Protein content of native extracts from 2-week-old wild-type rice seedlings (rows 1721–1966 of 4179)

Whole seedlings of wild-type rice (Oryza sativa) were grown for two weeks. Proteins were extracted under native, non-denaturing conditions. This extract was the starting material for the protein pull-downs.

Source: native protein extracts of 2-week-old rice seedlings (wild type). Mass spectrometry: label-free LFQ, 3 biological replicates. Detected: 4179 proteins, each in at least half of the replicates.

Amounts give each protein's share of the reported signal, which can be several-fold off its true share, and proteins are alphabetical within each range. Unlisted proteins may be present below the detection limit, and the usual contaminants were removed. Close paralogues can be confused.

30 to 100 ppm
49D11.15 (Ethylene-responsive protein-like); ABH1 (Nuclear cap-binding protein subunit 1); ACBP6 (Acyl-CoA-binding domain-containing protein 6); APR1 (Probable 5'-adenylylsulfate reductase 1, chloroplastic); ASA2 (Anthranilate synthase alpha subunit 2, chloroplastic); B1045B05.39-1 (Os09g0459800 protein); BGLU8 (Beta-glucosidase 8); CDSP32 (Thioredoxin-like protein CDSP32, chloroplastic); CHMP1 (ESCRT-related protein CHMP1); clpP (ATP-dependent Clp protease proteolytic subunit); CML16 (Probable calcium-binding protein CML16); COX6b-1 (Cytochrome c oxidase subunit 6b); CPK19 (Calcium-dependent protein kinase 19); DAD1 (Dolichyl-diphosphooligosaccharide--protein glycosyltransferase subunit DAD1); DHN1 (Dehydrin DHN1); DMAS1 (Deoxymugineic acid synthase 1); GRXS4 (Monothiol glutaredoxin-S4, mitochondrial); GRXS7 (Monothiol glutaredoxin-S7, chloroplastic); GWD3 (Phosphoglucan, water dikinase, chloroplastic); H2B.8/H2B.6 (Histone H2B.8); IDI2 (Methylthioribose-1-phosphate isomerase); IPP (Soluble inorganic pyrophosphatase); LOC_Os03g11200 (Os03g0210400 protein); LOC_Os03g13540 (Os03g0238600 protein); LOC_Os03g44620 (DNAJ-like protein); LOC_Os10g07229 (Alcohol dehydrogenase 2, putative, expressed); LOC_Os11g36050 (KE2 family protein, expressed).
LOC_Os11g41130 (Os11g0629200 protein); LOC_Os12g28270 (Amidohydrolase family protein, expressed); LOC_Os12g29550 (Expressed protein); LOC_Os12g40830 (Os12g0600400 protein); LOC_Os12g43520 (CbbY protein, putative, expressed); LOC_Os12g44020 (Purple acid phosphatase); MSRB1 (Peptide methionine sulfoxide reductase B1, chloroplastic); OJ1065_B06.19-1 (Chlorophyll a-b binding protein, chloroplastic); OJ1123_C12.123 (Purple acid phosphatase); OJ1136_A10.112 (Os08g0326600 protein); OJ1167_G06.130 (Peroxidase); OJ1217B09.2 (FH protein interacting protein FIP1, putative, expressed); OJ1562_B11.134 (Os07g0575900 protein); OJ1567_G09.119 (Os07g0109500 protein); OJ1714_H10.149 (Os07g0162400 protein); OJ1743A09.16 (Leucine Rich Repeat family protein, expressed); Os01g0102600 (Os01g0102600 protein); Os01g0111100 (Peptidyl-prolyl cis-trans isomerase); Os01g0120300 (Os01g0120300 protein); Os01g0128200 (Os01g0128200 protein); Os01g0133400 (Os01g0133400 protein); Os01g0139200 (Os01g0139200 protein); Os01g0153400 (Os01g0153400 protein); Os01g0173100 (Os01g0173100 protein); Os01g0208700 (Os01g0208700 protein); Os01g0217800 (Os01g0217800 protein); Os01g0255000 (Os01g0255000 protein).
Os01g0269000 (Os01g0269000 protein); Os01g0284700 (Peptidyl-prolyl cis-trans isomerase); Os01g0294700 (Peroxidase); Os01g0360600 (Dephospho-CoA kinase); Os01g0511300 (Os01g0511300 protein); Os01g0585300 (Os01g0585300 protein); Os01g0610400 (Os01g0610400 protein); Os01g0622300 (Uroporphyrinogen decarboxylase 1, chloroplastic); Os01g0653800 (Os01g0653800 protein); Os01g0710700 (Phospholipase A1-II 5); Os01g0720300 (Os01g0720300 protein); Os01g0734800 (Glycosyltransferase); Os01g0776600 (Purple acid phosphatase); Os01g0783600 (Os01g0783600 protein); Os01g0812900 (Os01g0812900 protein); Os01g0897200 (Os01g0897200 protein); Os01g0949750 (Os01g0949750 protein); Os02g0111700 (Ribosomal protein L37); Os02g0117600 (Os02g0117600 protein); Os02g0120900 (Os02g0120900 protein); Os02g0131200 (Os02g0131200 protein); Os02g0137400 (Os02g0137400 protein); Os02g0139700 (Cycloartenol synthase); Os02g0146600 (Eukaryotic initiation factor 4A-3); Os02g0179100 (Os02g0179100 protein); Os02g0195500 (Os02g0195500 protein); Os02g0245000 (Os02g0245000 protein).
Os02g0520800 (Cytochrome b-c1 complex subunit Rieske, mitochondrial); Os02g0554100 (Os02g0554100 protein); Os02g0589000 (Os02g0589000 protein); Os02g0635000 (Os02g0635000 protein); Os02g0653800 (Os02g0653800 protein); Os02g0654500 (Ubiquitin carboxyl-terminal hydrolase); Os02g0709200 (Os02g0709200 protein); Os02g0717300 (Os02g0717300 protein); Os02g0745000 (Os02g0745000 protein); Os02g0763200 (Os02g0763200 protein); Os02g0786000 (Os02g0786000 protein); Os02g0787300 (Os02g0787300 protein); Os02g0799300 (Os02g0799300 protein); Os02g0833400 (Os02g0833400 protein); Os03g0208900 (ADP-glucose pyrophosphorylase); Os03g0216600 (Probable glucan 1,3-alpha-glucosidase); Os03g0241900 (Os03g0241900 protein); Os03g0266100 (LIM-domain protein); Os03g0364400 (Os03g0364400 protein); Os03g0376100 (Os03g0376100 protein); Os03g0598900 (Os03g0598900 protein); Os03g0628900 (Prefoldin subunit 4); Os03g0661600 (Os03g0661600 protein); Os03g0708100 (Phytanoyl-CoA dioxygenase 1); Os03g0721200 (Os03g0721200 protein); Os03g0807700 (Expressed protein); Os03g0811600 (Peptidyl-prolyl cis-trans isomerase).
Os04g0117100 (OSJNBb0050O03.8 protein); Os04g0181100 (OSJNBa0027O01.6 protein); Os04g0270200 (OSJNBb0067G11.11 protein); Os04g0311400 (Os04g0311400 protein); Os04g0337500 (Probable aldo-keto reductase 1); Os04g0405100 (Os04g0405100 protein); Os04g0423400 (OSJNBb0088C09.10 protein); Os04g0445700 (3-oxoacyl-[acyl-carrier-protein] synthase); Os04g0447600 (OSJNBa0064H22.4 protein); Os04g0458300 (Aldose 1-epimerase); Os04g0472300 (OSJNBb0022F23.4 protein); Os04g0482800 (Os04g0482800 protein); Os04g0502900 (Os04g0502900 protein); Os04g0518100 (Phenylalanine ammonia-lyase); Os04g0550500 (OSJNBb0034G17.8 protein); Os04g0551200 (Malate dehydrogenase); Os04g0558400 (Os04g0558400 protein); Os04g0596300 (OSJNba0093F12.3 protein); Os04g0611200 (Os04g0611200 protein); Os04g0636600 (Os04g0636600 protein); Os04g0639300 (Os04g0639300 protein); Os04g0658300 (OSJNBa0011F23.7 protein); Os04g0663100 (Os04g0663100 protein); Os04g0674700 (OSJNBa0018M05.15 protein); Os04g0685300 (OSJNBa0088H09.15 protein); Os05g0100800 (Os05g0100800 protein); Os05g0110100 (Os05g0110100 protein).
Os05g0145600 (Os05g0145600 protein); Os05g0151000 (DNA-directed RNA polymerase subunit); Os05g0163300 (Os05g0163300 protein); Os05g0181000 (Os05g0181000 protein); Os05g0272800 (Os05g0272800 protein); Os05g0304400 (Os05g0304400 protein); Os05g0306000 (Os05g0306000 protein); Os05g0435800 (Os05g0435800 protein); Os05g0437300 (Os05g0437300 protein); Os05g0447000 (Os05g0447000 protein); Os05g0455700 (Os05g0455700 protein); Os05g0463600 (Os05g0463600 protein); Os05g0557200 (Os05g0557200 protein); Os05g0574100 (Phospholipase A1-II 7); Os06g0104300 (Os06g0104300 protein); Os06g0106800 (Os06g0106800 protein); Os06g0141166 (MutT/nudix protein-like); Os06g0158000 (Os06g0158000 protein); Os06g0168500 (Os06g0168500 protein); Os06g0231300 (Os06g0231300 protein); Os06g0286351 (Os06g0286351 protein); Os06g0549900 (Os06g0549900 protein); Os06g0663800 (Os06g0663800 protein); Os06g0665900 (Thioredoxin O, mitochondrial); Os06g0671800 (Os06g0671800 protein); Os06g0675700 (Probable alpha-glucosidase Os06g0675700); Os06g0687800 (Os06g0687800 protein).
Os06g0731800 (Clathrin light chain 2); Os07g0133700 (Os07g0133700 protein); Os07g0143000 (Os07g0143000 protein); Os07g0163800 (Os07g0163800 protein); Os07g0170100 (Os07g0170100 protein); Os07g0204500 (Os07g0204500 protein); Os07g0264100 (Os07g0264100 protein); Os07g0468100 (Os07g0468100 protein); Os07g0564700 (Os07g0564700 protein); Os07g0585100 (Os07g0585100 protein); Os07g0656900 (Carboxypeptidase); Os07g0680300 (Os07g0680300 protein); Os07g0695800 (Os07g0695800 protein); Os08g0141400 (Os08g0141400 protein); Os08g0250200 (Os08g0250200 protein); Os08g0292600 (Os08g0292600 protein); Os08g0320400 (Os08g0320400 protein); Os08g0338700 (GrpE protein homolog); Os08g0383700 (Os08g0383700 protein); Os08g0440100 (Os08g0440100 protein); Os08g0475400 (Os08g0475400 protein); Os08g0557400 (Os08g0557400 protein); Os08g0558900 (Os08g0558900 protein); Os08g0560500 (Carboxypeptidase); Os08g0562500 (Os08g0562500 protein); Os08g0562600 (Os08g0562600 protein); Os09g0408000 (Os09g0408000 protein).
Os09g0411650 (Os09g0411650 protein); Os09g0411700 (Peptidyl-prolyl cis-trans isomerase); Os09g0474300 (Os09g0474300 protein); Os09g0491852 (Os09g0491852 protein); Os09g0516600 (Glyoxalase II); Os09g0553600 (Nicotinate-nucleotide pyrophosphorylase [carboxylating], chloroplastic); Os09g0556500 (Cysteine--tRNA ligase CPS1 homolog, chloroplastic/mitochondrial); Os09g0564400 (Os09g0564400 protein); Os10g0151800 (Os10g0151800 protein); Os10g0377800 (Os10g0377800 protein); Os10g0456500 (Os10g0456500 protein); Os10g0457500 (Inosine triphosphate pyrophosphatase); Os10g0498200 (Epoxide hydrolase, putative, expressed); Os10g0498300 (Os10g0498300 protein); Os10g0516300 (Electron transfer flavoprotein-ubiquinone oxidoreductase, mitochondrial); Os10g0569200 (Eukaryotic translation initiation factor 3 subunit B); Os11g0147800 (Os11g0147800 protein); Os11g0153600 (Os11g0153600 protein); Os11g0199700 (Os11g0199700 protein); Os11g0303500 (Os11g0303500 protein); Os11g0432900 (Carboxypeptidase); Os11g0433500 (Os11g0433500 protein); Os11g0482000 (40S ribosomal protein S5, putative, expressed); Os11g0644700 (Dirigent-like protein, expressed); Os12g0112200 (Os12g0112200 protein); Os12g0263200 (Isoflavone reductase, putative, expressed); Os12g0406200 (40S ribosomal protein S3a).
Os12g0431700 (Os12g0431700 protein); Os12g0434400 (Putative leucine aminopeptidase 1); Os12g0478200 (Os12g0478100 protein); Os12g0605400 (Os12g0605400 protein); OSJNBa0040D23.17 (Eukaryotic aspartyl protease family protein, expressed); OSJNBa0042L16.6 (OSJNBa0042L16.6 protein); OSJNBa0049B20.20 (Os01g0248500 protein); OSJNBa0083F15.15 (Os03g0427900 protein); P0011H09.133 (Os07g0630400 protein); P0013G02.37-1 (Esterase/lipase/thioesterase family protein-like); P0506F02.114 (Os07g0627800 protein); P0524G08.101 (Os07g0640100 protein); P0585H11.104 (Os07g0107300 protein); P0666G10.103 (Os08g0538600 protein); P0680A05.8-1 (Os02g0705400 protein); P0699H05.27-1 (Os01g0796400 protein); P0702E04.24-2 (Lipid transfer protein-like); PAO (Pheophorbide a oxygenase, chloroplastic); PEX11-5 (Peroxisomal membrane protein 11-5); PHT1 (Putrescine hydroxycinnamoyltransferase 1); prx3 (Peroxidase); RINO1 (Inositol-3-phosphate synthase 1); Sci1 (Os12g0437800 protein); spb1 (Os07g0194000 protein); SSI2 (Stearoyl-[acyl-carrier-protein] 9-desaturase 2, chloroplastic); TIM13 (Mitochondrial import inner membrane translocase subunit Tim13); UGLYAH (Probable (S)-ureidoglycine aminohydrolase).
UREG (Urease accessory protein G); VTE1 (Probable tocopherol cyclase, chloroplastic); Y14A (RNA-binding protein Y14A).